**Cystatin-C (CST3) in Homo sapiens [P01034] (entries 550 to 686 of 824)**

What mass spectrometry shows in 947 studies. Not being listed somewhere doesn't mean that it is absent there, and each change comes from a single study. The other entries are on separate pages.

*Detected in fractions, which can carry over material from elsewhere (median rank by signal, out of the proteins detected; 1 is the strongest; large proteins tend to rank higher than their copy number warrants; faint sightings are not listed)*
  3D bone model, culture medium; rank 340 of 2300 (1 study)
  hemodialysis filter membrane eluate, eluate; rank 230 of 1000 (1 study)
  HCT116 cells, extracellular vesicles; rank 310 of 1800 (1 study)
  colorectal cancer cell lines, culture medium; rank 470 of 4100 (1 study)
  retinal pigment epithelium, mitochondria-enriched fraction; rank 480 of 4100 (1 study)
  A549 cells, early endosomes (Homo sapiens with Influenza A virus); rank 640 of 7400 (1 study)
  brain, extracellular matrix; rank 260 of 1200 (1 study)
  saliva, extracellular vesicles; rank 200 of 660 (1 study)
  MHCC97L cells, culture medium; rank 260 of 1100 (1 study)
  cancer-associated fibroblasts, culture medium; rank 520 of 4100 (1 study)
  lung cancer cell lines, culture medium; rank 530 of 4100 (1 study)
  substantia nigra, neuromelanin granules; rank 350 of 1800 (1 study)
  H2228 cells, culture medium; rank 300 of 1300 (1 study)
  A549 cells, late endosomes (Homo sapiens with Influenza A virus); rank 750 of 7200 (1 study)
  iPSC-derived cardiomyocytes, culture medium; rank 350 of 1500 (1 study)
  circulating angiogenic cells, culture medium; rank 300 of 1100 (1 study)
  H1703 cells, culture medium; rank 300 of 1100 (1 study)
  SW480 cells, extracellular vesicles; rank 480 of 2000 (1 study)
  KM12L4a cells, culture medium; rank 640 of 2700 (1 study)
  angular gyrus, Sarkosyl-soluble fraction; rank 790 of 4000 (1 study)
  angular gyrus, sarkosyl-insoluble fraction; rank 790 of 4000 (1 study)
  aorta, whole extract; rank 570 of 2000 (1 study)
  NBL-S cells, plasma membrane; rank 890 of 4800 (1 study)
  HEK293T cells, extracellular vesicles; rank 660 of 2500 (1 study)
  retina, lysis buffer extract; rank 860 of 4400 (1 study)
  spinal cord, synaptoneurosomes; rank 970 of 5500 (1 study)
  neuroblastoma xenograft, plasma membrane; rank 970 of 4400 (1 study)
  hippocampus, lysis buffer extract; rank 990 of 4300 (1 study)
  white matter, extracellular vesicles; rank 950 of 3500 (1 study)
  retina, RIPA buffer extract; rank 1200 of 4600 (1 study)
  SK-N-AS cells, plasma membrane; rank 1300 of 4400 (1 study)
  metastatic melanoma tissue, extracellular vesicles; rank 1600 of 6000 (1 study)
  engineered vascular tissue, soluble extract; rank 2100 of 8100 (1 study)

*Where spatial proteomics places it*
  endoplasmic reticulum (UniProt gives secreted); MRC-5 cells, fibroblasts, THP-1 cells, A549 cells

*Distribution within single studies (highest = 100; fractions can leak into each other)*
  prostate cancer cell lines 100, autonomic ganglia cancer cell lines 96, upper aerodigestive tract cancer cell lines 90, urinary tract cancer cells 70, down to soft tissue cancer cell lines 23
  HCC1569 cells 100, BT-549 cells 36, MCF7 cells 36, LCC2 cells 26, down to SK-BR-3 cells 17
  SUM185PE cells 100, MDA-MB-231 cells 71, BT-549 cells 51, MDA-MB-453 cells 36, down to HCC2157 cells 23
  embryoid bodies 100, foreskin fibroblasts 69, embryonic stem cells 40
  dermal fibroblasts culture medium 100, adipose-derived mesenchymal stromal cells culture medium 97, adipose-derived mesenchymal stromal cells extracellular vesicles 8
  ML-2 cells 100, MM1 cells 66, MM6 cells 58, OCI-AML3 cells 53, down to EOL-1 cells 10
  SK-MEL-3 cells 100, RPMI-7951 cells 26, G-361 cells 26, SH-4 cells 22, down to SK-MEL-1 cells 13
  CCRF-SB cells 100, COG-LL-356h cells 85, CCRF-CEM cells 57, Kasumi-10 cells 45, down to MOLT-4 cells 3
  TT cells 100, SU.86.86 cells 21, KYSE-270 cells 21, COR-L24 cells 19
  HUVEC 100, iPSC-derived endothelial cells 39, induced pluripotent stem cells 6
  skull 100, pelvis 58, vertebra 44
  HuH-6 cells 100, HepG2 cells 75, SNU-387 cells 65, SNU-182 cells 26, down to PH5CH hepatocytes 12
  SK-MEL-147 cells 100, MCF7 cells 89, NCI-H1975 cells 85, A431 cells 78, down to K562 cells 21
  AsPC-1 cells 100, HPAC cells 77, Panc 10.05 cells 52, SW1990 cells 40, down to PANC-1 cells 9
  Huh-6 cells 100, HepG2 cells 75, SNU-387 cells 64, SNU-182 cells 26, down to PH5CM-LTb1 cells 10
  NCI-H1975 cells culture medium 100, NCI-H1437 cells culture medium 68, NCI-H23 cells culture medium 13
  GIN31 cells membranes 100, GIN8 cells membranes 70, astrocytes membranes 50
  fractions of HEK293T cells: REEP5-positive ER membrane vesicles 100, microsomes 16, whole 6
  fractions of HEK293T cells: SEC61b-positive ER membrane vesicles 100, microsomes 29, whole 13
  fractions of MDA-MB-231 cells: motile vesicles 100, large extracellular vesicles 72, blebbisomes 49, small extracellular vesicles 44

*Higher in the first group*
  human 1BR3-hTERT immortalized fibroblasts; 6 Gy irradiation (48 h) vs untreated, in PBRM1 knockout cells: 1.9-fold (n=2)
  human 22Rv1 prostate cancer cells; long-term zinc treatment vs untreated: 2.3-fold (n=3)
  human 22Rv1 prostate cancer cells vs human RWPE-1 benign prostate epithelial cells; 22Rv1 prostate cancer cells vs benign RWPE-1 cells, both in MEM: 3.2-fold (n=3)
  human A375 melanoma cells; A922500 (DGAT1 inhibitor, 72 h) vs untreated: 2-fold (n=3)
  human A549 lung carcinoma cells (lysate); actinomycin D + nutlin-3a vs untreated: 7.4-fold (n=3)
  human A549 cells; PR8 virus with NS1 F103/M106 infection vs mock: 2.8-fold (n=6)
  culture medium of human articular cartilage explants; dexamethasone vs no dexamethasone, both with cytokines: 6.7-fold (n=3, technical repeats)
  culture medium of human articular cartilage explants; dexamethasone vs no dexamethasone, both with cytokines and injury: 9.5-fold (n=3, technical repeats)
  extracellular vesicles isolated from human blood plasma; severe vs mild COVID-19: 3.7-fold (n=8)
  serum from mothers in a mother-infant cohort; delivery vs third trimester of pregnancy: 1.5-fold (n=22)
  serum from human adults; ARDS vs healthy controls: 2.1-fold (n=5)
  cultured human brain endothelial cells; interferon gamma vs untreated: 2.1-fold (n=3)
  human BT474 breast cancer cells; 20 µM E2 vs untreated: 1.5-fold (n=4)
  goblet cells of human colon organoids grown in vitro vs stem cells of human colon organoids grown in vitro; goblet cells vs stem cells: 1.9-fold (n=3)
  primary human coronary artery endothelial cells cultured for 7 days; 1% O2 vs 20% O2 for 7 days: 1.8-fold (n=5)
  conditioned basal media from primary human coronary artery smooth muscle cells; wild-type anastellin (30 µM, 24 h) vs untreated: 3.4-fold (n=3)
  conditioned basal media from primary human coronary artery smooth muscle cells; L37AY40A mutant anastellin (30 µM, 24 h) vs untreated: 3.4-fold (n=3)
  adipocytes differentiated in culture from stromal vascular fraction cells of human subcutaneous adipose tissue; rosiglitazone vs solvent control: 3.3-fold (n=7)
  conditioned medium of human DiFi colorectal cancer cells; 3D bioreactor vs 2D plate culture, exomeres: 9.7-fold (n=3)
  human DU145 prostate cancer cells; menadione vs untreated: 3.1-fold (n=4)
  embryoid bodies differentiated from human hi12 iPSCs vs human hi12 induced pluripotent stem cells; embryoid bodies vs iPSCs: 1.9-fold (n=3)
  embryoid bodies differentiated from human HS980 embryonic stem cells vs human HS980 embryonic stem cells; embryoid body differentiation vs undifferentiated stem cells: 2.4-fold (n=3)
  esophageal biopsies from humans; Barrett's esophagus vs normal esophagus: 2.4-fold (n=5)
  patient-derived GNS166 glioma stem cells cultured as adherent neural stem cell cultures; 5 µM FRB44 vs untreated: 1.9-fold (n=4)
  human GSC456 glioblastoma stem cells; YRDC knockdown vs control knockdown, both in high threonine medium: 1.4-fold (n=4)
  human Hap1 cells; chloroquine vs untreated: 1.9-fold (n=2)
  human HEK293T cells; chronic heat stress 39 °C for 4 days vs 37 °C, wild type: 2.1-fold (n=3)
  human HEK293T cells; chronic heat stress 39 °C for 4 days vs 37 °C, Hsp90α knockout: 1.6-fold (n=3)
  CD34-positive hematopoietic stem cells from mobilized peripheral blood of healthy donors, expanded in vitro; 14 days on 2D polystyrene vs day 0: 2.4-fold (n=4)
  CD34-positive hematopoietic stem cells from mobilized peripheral blood of healthy donors, expanded in vitro; 14 days on 3D PDMS scaffolds vs day 0: 3.1-fold (n=4)
  human HepG2 cells; simvastatin (25 µM, 48 h) vs vehicle control: 3.8-fold (n=3, technical repeats)
  human embryonic stem cell-derived skeletal muscle myotubes (GENEA016 line) differentiated in culture; testosterone, follistatin and myokine cocktail combined vs untreated: 3.3-fold (n=3)
  human HFF-1 foreskin fibroblasts; HCMV infection (72 h) vs mock, in wild-type cells: 1.7-fold (n=4)
  human HFFF-TERT fibroblasts; MG132 (from 2 h after infection) vs no MG132, in vaccinia virus infection at 12 h: 1.3-fold (n=3)
  human HL-60 acute myeloid leukemia cells; venetoclax-azacitidine resistant subline vs parental: 2.1-fold (n=4)
  human HT-1080 fibrosarcoma cells; RSL3 vs vehicle (DMSO): 1.4-fold (n=3)
  human HT29 colorectal cancer cells; PHD2 and GSTP1 double knockout vs control: 1.7-fold (n=3)
  human Huh7 hepatoma cells; 10 mM FAC vs untreated: 1.7-fold (n=4)
  human Huh7 hepatoma cells; 10 mM FAC with copper vs untreated: 1.6-fold (n=4)
  cultured human umbilical vein endothelial cells; interferon gamma vs untreated: 2.1-fold (n=3)
  human IMR90 lung fibroblasts; replicative senescence vs proliferative cells: 1.5-fold (n=4)
  human hiPSC-derived Ngn2-induced neurons vs human hiPSCs; Ngn2-induced neurons (18 days) vs hiPSCs: quantified only in iN neurons (n=2)
  H9 human embryonic stem cells differentiating into induced neurons by NGN2 induction; day 2 vs day 0 of neuronal differentiation: 3.6-fold (n=2)
  H9 human embryonic stem cells differentiating into induced neurons by NGN2 induction; day 4 vs day 0 of neuronal differentiation: 3.1-fold (n=2)
  H9 human embryonic stem cells differentiating into induced neurons by NGN2 induction; day 6 vs day 0 of neuronal differentiation: 3.3-fold (n=2)
  H9 human embryonic stem cells differentiating into induced neurons by NGN2 induction; day 8 vs day 0 of neuronal differentiation: 3.8-fold (n=2); this study has 3 more such comparisons
  small extracellular vesicles from the supernatant of human iPSC-derived astrocytes; JC polyomavirus infection (day 21) vs mock infection: 1.7-fold (n=4)
  human iPSC-derived endothelial cells vs human induced pluripotent stem cells; iPSC-derived endothelial cells (day 21) vs undifferentiated iPSCs: 5.5-fold (n=3)
  human induced pluripotent stem cells differentiated into keratinocytes in culture; day 17 of differentiation vs day 0: 5-fold (n=5)
  human Ff-I01 iPSCs differentiated into hepatocyte-like cells in 2D culture; day 7 of differentiation vs day 0 iPSCs: 4.6-fold (n=3)
  human Ff-I01 iPSCs differentiated into hepatocyte-like cells in 2D culture; day 9 of differentiation vs day 0 iPSCs: 6.4-fold (n=3)
  human Ff-I01 iPSCs differentiated into hepatocyte-like cells in 2D culture; day 11 of differentiation vs day 0 iPSCs: 11-fold (n=3)
  human Ff-I01 iPSCs differentiated into hepatocyte-like cells in 2D culture; day 13 of differentiation vs day 0 iPSCs: 32-fold (n=3); this study has 2 more such comparisons
  human jejunal enteroids derived from adult stem cells; basal-out suspension culture vs Matrigel culture, both in differentiation medium for 6 days: 1.7-fold (n=4)
  human K029A melanoma cells; pitavastatin (24 h) vs DMSO, in BRAF-inhibitor resistant cells: 3.2-fold (n=3)
  chronically BRAF-inhibitor adapted human K029A melanoma cells; pitavastatin (24 h) vs DMSO, in LacZ-expressing cells: 2.4-fold (n=3)
  human K562 leukemia cells; CDS2 knockout vs control sgRNA: 1.5-fold (n=4)
  lysosomes isolated by Lyso-IP from human K562 CRISPRi cells (total lysosomal extract); ATP6V1E1 knockdown vs non-targeting control: 2.6-fold (n=3)
  immortalized human KM155C25 skeletal muscle satellite cells; differentiation day 1 (24 h) vs proliferating myoblasts (day -1): 1.4-fold (n=3)
  immortalized human KM155C25 skeletal muscle satellite cells; differentiation day 2 (48 h) vs proliferating myoblasts (day -1): 1.5-fold (n=3)
  immortalized human KM155C25 skeletal muscle satellite cells; differentiation day 3 (72 h) vs proliferating myoblasts (day -1): 1.5-fold (n=3)
  immortalized human KM155C25 skeletal muscle satellite cells; differentiation day 4 (96 h) vs proliferating myoblasts (day -1): 1.5-fold (n=3)
  human LNCaP prostate cancer cells vs human RWPE-1 benign prostate epithelial cells; LNCaP prostate cancer cells vs benign RWPE-1 cells, both in MEM: 1.5-fold (n=3)
  human LNCaP cells grown in charcoal-stripped serum medium; 10 nM R1881 vs ethanol vehicle: 3.7-fold (n=3)
  airway cells laser-microdissected from human lung tissue sections; fibrotic honeycomb airways vs non-fibrotic control airways: quantified only in Honeycomb (n=6)
  human LX2 hepatic stellate cells; 25% cell-free amniotic fluid vs none, both with TGFb: 1.5-fold (n=3)
  human MCF7 breast cancer cells; long-term estrogen deprivation vs parental regular medium: 1.6-fold (n=3)
  human MDA-MB-231 breast cancer cells; palbociclib (7 days) vs DMSO, in serum-containing medium: 3-fold (n=2)
  human MDA-MB-231 breast cancer cells; palbociclib (7 days) vs DMSO, serum-free medium for the last 24 h: 2.5-fold (n=3)
  culture supernatant of human N/TERT keratinocytes grown on fibronectin; HPV8-E7 wild type vs empty vector: 1.6-fold (n=6)
  human OCI-Ly18 diffuse large B cell lymphoma cells; DOT1L inhibitor plus EZH2 inhibitor vs DMSO: 2.2-fold (n=4)
  human OMM2.5 uveal melanoma cells expressing Cas9 with a doxycycline-inducible CDS2 sgRNA; doxycycline-induced CDS2 knockout vs DMSO vehicle: 1.8-fold (n=3)
  human OV81.2 ovarian cancer cells; wheldone (1 µM, 24 h) vs DMSO: 2-fold (n=3)
  human OVCAR3 ovarian cancer cells; wheldone (1 µM, 24 h) vs DMSO: 1.6-fold (n=3)
  human pancreatic ductal adenocarcinoma cells; JWJ-01-306 (5 days) vs DMSO: 1.7-fold (n=3)
  human pancreatic ductal adenocarcinoma cells; sotorasib plus JWJ-01-306 vs sotorasib alone (5 days): 1.6-fold (n=3)
  pancreatic cells differentiated in vitro from human embryonic stem cell line HUES8; day 59 duct-like organoids vs day 13 pancreatic progenitors: 1.4-fold (n=3)
  human PC3 prostate cancer cells vs human RWPE-1 benign prostate epithelial cells; PC3 prostate cancer cells vs benign RWPE-1 cells, both in MEM: 4.1-fold (n=3)
  erythrocyte membrane vesicles extruded from ghosts of human donor erythrocytes; blood frozen at -80 °C for 21 days vs fresh, extruded vesicles: quantified only in EMVs, frozen (n=3)
  human ReNcell neural stem cells differentiated into neurons; day 8 vs day 0 of neuronal induction, 2D culture: 2.2-fold (n=2)
  human ReNcell neural stem cells differentiated into neurons; day 18 vs day 0 of neuronal induction, 2D culture: 5.1-fold (n=2)
  human ReNcell neural stem cells differentiated into neurons; day 8 vs day 0 of neuronal induction, 3D culture: 2.2-fold (n=2)
  human ReNcell neural stem cells differentiated into neurons; day 18 vs day 0 of neuronal induction, 3D culture: 2.4-fold (n=2)